**aroB 3-dehydroquinate synthase, Helicobacter pylori [Q9ZMF2]**

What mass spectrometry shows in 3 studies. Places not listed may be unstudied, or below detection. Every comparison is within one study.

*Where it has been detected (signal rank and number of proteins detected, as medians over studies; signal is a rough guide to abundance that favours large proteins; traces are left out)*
* cultured cells; no. 530 of 1100 (3 studies, 470 to 920)

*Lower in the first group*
* trypsin shaving vs no trypsin, 10 min, unfixed cells — shaving supernatant of live Helicobacter pylori strain J99 cells — 2× (n=4)
* trypsin shaving vs no trypsin, 20 min, unfixed cells — shaving supernatant of live Helicobacter pylori strain J99 cells — 2.4× (n=4)
* trypsin shaving vs no trypsin, 30 min, unfixed cells — shaving supernatant of live Helicobacter pylori strain J99 cells — 2× (n=4)